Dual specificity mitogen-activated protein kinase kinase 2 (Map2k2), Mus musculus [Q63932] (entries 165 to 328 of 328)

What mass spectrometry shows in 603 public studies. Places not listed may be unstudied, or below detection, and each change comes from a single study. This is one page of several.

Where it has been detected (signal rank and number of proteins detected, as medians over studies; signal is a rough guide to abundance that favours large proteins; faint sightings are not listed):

• gastric epithelial cells | rank 2000 of 4400 (1 study)
• fibroblasts | rank 2400 of 6400 (2 studies, 2300 to 2400)
• cortical neurons (Mus musculus with West Nile virus) | rank 2100 of 4800 (1 study)
• cortical cultures | rank 1900 of 4200 (1 study)
• cerebral cortex | rank 2100 of 5000 (13 studies, middle half 1200 to 2500)
• frontal cortex | rank 2200 of 5400 (2 studies, 2000 to 2400)
• T-cell blasts | rank 1900 of 4100 (1 study)
• cortical cultures (Mus musculus with Human alphaherpesvirus 1) | rank 1900 of 4100 (1 study)
• intestinal epithelial cells | rank 2600 of 7300 (1 study)
• 3T3-L1 adipocytes | rank 1700 of 3000 (1 study)
• right ventricle | rank 2100 of 4800 (4 studies, 1200 to 2900)
• MutuDC cells | rank 2500 of 6400 (1 study)
• glomerulus | rank 2400 of 6100 (3 studies, 1700 to 3300)
• embryonic stem cells | rank 2200 of 5200 (19 studies, middle half 1800 to 2400)
• spinal cord | rank 1800 of 3400 (4 studies, 1700 to 2000)
• podocytes | rank 2300 of 5500 (2 studies, 2100 to 2500)
• marginal zone B cells | rank 2200 of 4900 (1 study)
• splenic marginal zone B cells | rank 2200 of 4900 (1 study)
• heart infarct border zone | rank 1700 of 2900 (1 study)
• kidney | rank 2300 of 5500 (22 studies, middle half 1800 to 2600)
• dorsal root ganglion | rank 2900 of 8800 (2 studies, 2700 to 3100)
• gonadal white adipocytes | rank 2700 of 7600 (1 study)
• epididymal white adipose tissue | rank 2300 of 5500 (4 studies, 1800 to 3100)
• left ventricle | rank 2200 of 4800 (5 studies, 1100 to 2700)
• AML12 cells | rank 2000 of 4100 (3 studies, 1200 to 2800)
• naive CD4+ T cells | rank 1900 of 3800 (2 studies, 1700 to 2100)
• retina | rank 2200 of 4800 (7 studies, 1100 to 2900)
• Hepa 1-6 cells | rank 2500 of 6100 (2 studies, 2200 to 2700)
• alveolar type 2 cells | rank 2000 of 3700 (1 study)
• N9 microglia | rank 2600 of 6300 (1 study)
• MIN6 cells | rank 2400 of 5600 (2 studies, 1400 to 3500)
• thalamus | rank 3000 of 8800 (1 study)
• Neuro-2a cells | rank 2700 of 6900 (3 studies, 2300 to 3000)
• synovial fluid cells | rank 1800 of 3100 (1 study)
• embryo | rank 2400 of 5400 (2 studies, 2200 to 2600)
• liver endothelial cells | rank 2100 of 4100 (1 study)
• 1-cell embryo | rank 1600 of 2500 (1 study)
• bone marrow-derived dendritic cells (Mus musculus with Murine coronavirus) | rank 1700 of 2600 (1 study)
• leukemia stem cells | rank 2600 of 6100 (2 studies, 1900 to 3300)
• muscle stem cells | rank 2500 of 5900 (2 studies, 2100 to 3000)
• colon | rank 2100 of 3900 (7 studies, 1100 to 2400)
• back skin | rank 2000 of 3600 (1 study)
• immortalized bone marrow-derived macrophages | rank 2200 of 4400 (5 studies, 1700 to 2600)
• ovary | rank 2800 of 6900 (2 studies, 1600 to 3900)
• hepatoma cells | rank 3100 of 8600 (1 study)
• ventral tegmental area | rank 1900 of 3200 (1 study)
• sciatic nerve | rank 2500 of 5500 (6 studies, 1500 to 3100)
• lineage-negative bone marrow cells | rank 2100 of 4000 (1 study)
• spleen T cells | rank 2000 of 3300 (1 study)
• MH22a cells | rank 2700 of 6300 (1 study)
• right atrium | rank 2600 of 5500 (2 studies, 2100 to 3000)
• cortex | rank 2500 of 5400 (2 studies, 2400 to 2600)
• sperm | rank 2300 of 4600 (2 studies, 1900 to 2800)
• small intestine epithelium | rank 2300 of 4200 (2 studies, 2100 to 2400)
• C2C12 myotubes | rank 2100 of 3600 (3 studies, 1600 to 3800)
• RAW264.7 cells (Mus musculus with Streptococcus suis) | rank 1900 of 2800 (1 study)
• glomeruli | rank 3500 of 9700 (1 study)
• forepaw | rank 2100 of 3500 (1 study)
• subcutaneous white adipose tissue | rank 2800 of 6100 (3 studies, 1400 to 3600)
• left atrium | rank 2600 of 5300 (2 studies, 2200 to 3000)
• lung fibroblasts | rank 3000 of 7100 (1 study)
• circle of Willis | rank 2300 of 4000 (1 study)
• pre-B cells | rank 2000 of 3100 (1 study)
• dentate gyrus | rank 2500 of 4700 (1 study)
• lung neutrophils | rank 2300 of 4000 (2 studies, 2000 to 2500)
• T cells | rank 2800 of 6100 (3 studies, 2700 to 2800)
• NCU10K cells | rank 2200 of 3600 (1 study)
• J774A.1 cells | rank 2800 of 5900 (1 study)
• lymph node T cells | rank 3000 of 7000 (1 study)
• saliva | rank 1900 of 2700 (1 study)
• cortico-hippocampal neurons | rank 2300 of 3800 (1 study)
• aorta | rank 2500 of 4400 (3 studies, 1700 to 2700)
• retinal progenitor cells | rank 2600 of 4700 (1 study)
• mesangial cells | rank 2200 of 3500 (1 study)
• intestinal crypts | rank 2400 of 4100 (1 study)
• pluripotent stem cells | rank 3200 of 7000 (1 study)
• paw skin | rank 3200 of 6900 (2 studies, 2700 to 3800)
• preosteoclasts | rank 2900 of 5600 (1 study)
• BMA3.1A7 cells | rank 2900 of 5500 (1 study)
• glomerular endothelial cells | rank 2500 of 4000 (1 study)
• brain endothelial cells | rank 2800 of 4900 (4 studies, 1900 to 2800)
• blood basophils | rank 2400 of 3700 (1 study)
• adipose tissue | rank 3300 of 6500 (1 study)
• neural progenitor cells | rank 2900 of 4600 (2 studies, 1600 to 4100)
• ML-1 cells | rank 3600 of 7000 (1 study)
• cultured hippocampal neurons | rank 2800 of 4400 (1 study)
• nucleus pulposus | rank 2800 of 4300 (1 study)
• lung adenocarcinoma cells | rank 3200 of 5500 (1 study)
• colon epithelial cells | rank 3000 of 4700 (5 studies, 1900 to 3300)
• preCFU-E bone marrow progenitors | rank 2900 of 4400 (1 study)
• macrophages | rank 3200 of 5500 (2 studies, 2800 to 3700)
• lung tumor | rank 3100 of 5000 (2 studies, 2600 to 3600)
• gastruloids | rank 3200 of 5000 (1 study)
• CGR8 cells | rank 3500 of 6000 (1 study)
• MEF cells | rank 3400 of 5100 (1 study)
• tenocytes | rank 3800 of 6200 (1 study)
• LLC cells | rank 3700 of 5500 (1 study)
• cardiac outflow tract | rank 4100 of 6200 (1 study)

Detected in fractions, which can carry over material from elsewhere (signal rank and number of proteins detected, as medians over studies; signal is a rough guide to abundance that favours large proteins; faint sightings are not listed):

• gastrocnemius muscle, soluble fraction | rank 440 of 4300 (1 study)
• striatum, synaptosomes | rank 800 of 7800 (1 study)
• cerebral cortex, synaptoneurosomes | rank 860 of 8600 (1 study)
• heart left ventricle, soluble fraction | rank 760 of 5500 (1 study)
• kidney, nuclear extract | rank 1100 of 7200 (1 study)
• lung, nuclear extract | rank 1300 of 7400 (1 study)
• liver, nuclear extract | rank 1200 of 6500 (1 study)
• hippocampus, cytosol | rank 1400 of 7800 (1 study)
• cerebral cortex, cytosol | rank 1500 of 8200 (1 study)
• brain microvessels, microvascular fragments | rank 1800 of 9100 (1 study)
• stem cells, chromatin | rank 1200 of 4300 (1 study)
• hippocampus, synaptosomes | rank 1500 of 5000 (1 study)
• bone marrow, cytoplasm | rank 1900 of 7300 (1 study)
• C2C12 cells, cytoplasm | rank 1800 of 6900 (1 study)
• liver, cytoplasm | rank 2000 of 6600 (1 study)
• cerebral cortex, synaptosomes | rank 2200 of 8100 (1 study)

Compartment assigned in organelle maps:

• cytosol | E14TG2a cells
• actin-binding proteins | cortical neurons
• cytoplasm | liver

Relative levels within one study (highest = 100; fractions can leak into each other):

• spleen 100, thymus 44, lung 37, kidney 26
• cultured microglia 100, microglia 59, BV-2 cells 34
• fractions of neural stem cells: whole 100, cytosol 81, nucleus 25
• fractions of 4T1 cells: large extracellular vesicles 100, small extracellular vesicles 95, blebbisomes 87, 2800 g pellet 35, down to motile vesicles 30

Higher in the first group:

• mouse embryonic fibroblasts and early iPSC colonies during reprogramming with Yamanaka factors; day 3 vs day 0 of reprogramming, CYLD-deficient: 1.6× (n=3)
• mouse embryonic stem cell-derived gastruloids; 48 h vs 0 h: 1.9× (n=3)
• mouse embryonic stem cell-derived gastruloids; 72 h vs 0 h: 1.7× (n=3)
• mouse embryonic stem cell-derived gastruloids; 96 h vs 0 h: 2.3× (n=3)
• mouse embryonic stem cell-derived gastruloids; 120 h vs 0 h: 1.5× (n=3)
• medium conditioned for 24 h by gonadal white adipose tissue adipocytes from high-fat-diet-fed mice; medium from Atg7 knockout adipocytes vs medium from wild type adipocytes, both on high-fat diet: 1.6× (n=4)
• mini-gut organoids grown from mouse Lgr5+ intestinal stem cells in Matrigel; differentiated enterocyte-like state (Wnt inhibition with IWP-2) vs crypt-like state (Wnt stimulation with CHIR99021): 2× (n=3)
• mini-gut organoids grown in Matrigel from mouse Lgr5+ intestinal stem cells; differentiated (Wnt inhibition, IWP-2) vs crypt-like (Wnt stimulation, CHIR99021): 2× (n=3)
• liver of male C57BL/6 mice; NPLC0393 vs no NPLC0393, both with CCl4: 1.5× (n=3)

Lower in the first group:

• primary B cells from mouse lymph nodes; activated vs naive: 1.7× (n=3)
• B cells purified from lymph nodes of adult C57BL/6 mice; anti-CD40 + IL-4 (40 h) vs naive: 1.7× (n=3)
• B cells purified from lymph nodes of adult C57BL/6 mice; anti-IgM (40 h) vs naive: 2.1× (n=3)
• B cells purified from lymph nodes of adult C57BL/6 mice; anti-IgM + IL-4 (40 h) vs naive: 2× (n=3)
• EpCAM+ colonic epithelial cells sorted from distal colon of C57BL/6 mice; wild-type C. rodentium-attached cells (6 dpi) vs uninfected: 2.5× (n=3)
• EpCAM+ colonic epithelial cells sorted from distal colon of C57BL/6 mice; CRM12 C. rodentium-attached cells (6 dpi) vs uninfected: 2.7× (n=3)
• gastrocnemius muscle of adult male mice; COX10 knockout vs wild type: 2.1× (n=3)
• intestinal epithelial cells isolated from the colon of mice; wild-type Citrobacter rodentium infection vs uninfected: 1.3× (n=2)
• mouse embryonic fibroblast (MEF) cells; osmotic stress (sucrose 450 mosm/L, 24 h) vs control medium, both mock transfected: 1.6× (n=5)
• mouse embryonic fibroblast (MEF) cells; osmotic stress (sucrose 450 mosm/L, 24 h) vs control medium, both Bpgm knockdown: 1.7× (n=5)
• mouse NIH-3T3 fibroblasts; valinomycin with oleic acid vs valinomycin alone: quantified only in Valinomycin (n=3)
• primary hepatocytes isolated from liver of adult male C57BL/6NTac mice and 2D-cultured vs liver of adult male C57BL/6NTac mice; 24 h 2D culture of primary hepatocytes vs whole liver: 21× (n=8)

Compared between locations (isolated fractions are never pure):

• extracellular vesicles from mouse 4T1 breast cancer cells; MoVes vs small EVs: 2.6× lower (n=3)
• extracellular vesicles from mouse 4T1 breast cancer cells; MoVes vs large EVs: 3.6× lower (n=3)
• Mus musculus nuclear extract; lung vs liver, ZT10: 2.2× lower (n=3)
• mouse neural stem cells; nucleus vs whole cell input: 3.5× lower (n=4)
• mouse neural stem cells; nucleus vs cytosol: 2.9× lower (n=4)
• Mus musculus; epithelial cell-enriched fraction vs whole jejunum tissue: 1.7× lower (n=9)
• Mus musculus T-cell blasts; TIS vs parental cell lysate: 1.9× higher (n=3)
• Mus musculus T-cell blasts; exosomes vs parental cell lysate: 2.1× lower (n=3)
• Mus musculus; thymus vs spleen: 2.6× lower (n=3)

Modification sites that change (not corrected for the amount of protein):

• S226 phosphorylation (Q63932): mouse 3T3-L1 adipocytes differentiated in culture; insulin (100 nM, 10 min) vs no insulin, in dexamethasone-treated cells: quantified only in dex insulin (n=4)
• S226 phosphorylation (Q63932): mouse 3T3-L1 adipocytes differentiated in culture; insulin (100 nM, 10 min) vs no insulin, in MPQ-treated cells: quantified only in MPQ insulin (n=4)
• S23 phosphorylation (Q63932): 3T3-L1 adipocytes differentiated in culture from fibroblasts; BCNU and auranofin (2 h) vs untreated, both without insulin: 2.1× higher (n=4)
• S23 phosphorylation (Q63932): mouse 3T3-L1 adipocytes differentiated in culture; TNF vs untreated, both insulin-stimulated: 1.5× lower (n=4)
• S23 phosphorylation (Q63932): mouse mammary tumour cells with a conditional p38a (Mapk14) allele, SILAC-labelled cultures, phosphopeptide-enriched; p38a deletion (4-hydroxytamoxifen) vs ethanol vehicle: 1.6× higher (n=7)
• S295 phosphorylation (Q63932): 3T3-L1 adipocytes differentiated in culture from fibroblasts; insulin stimulation vs no insulin, both untreated: 2.9× higher (n=4)
• S295 phosphorylation (Q63932): mouse 3T3-L1 adipocytes differentiated in culture; dexamethasone vs untreated, both unstimulated: 1.7× lower (n=4)
• S295 phosphorylation (Q63932): mouse 3T3-L1 adipocytes differentiated in culture; TNF vs untreated, both unstimulated: 1.7× lower (n=4)
• S295 phosphorylation (Q63932): mouse Ba/F3 pro-B cells expressing JAK2 V617F; MEK inhibitor vs DMSO: 2.1× higher (n=4)
• S295 phosphorylation (Q63932): liver of mice; long-acting glucagon analogue vs vehicle, chow diet: 1.8× lower (n=4)
• S295 phosphorylation (Q63932): mouse NIH3T3 cell clones stably expressing human Erk1; day 3 vs day 1 after plating, Erk1 R84S: 1.7× lower (n=3)
• S295 phosphorylation (Q63932): mouse NMuMG mammary epithelial cells stably expressing the indicated construct; Fgfr2 lacking exon 18 overexpression vs GFP: 1.5× higher (n=4)
• T395 phosphorylation (Q63932): mouse 3T3-L1 adipocytes differentiated in culture; dexamethasone vs untreated, both insulin-stimulated: 3.2× lower (n=4)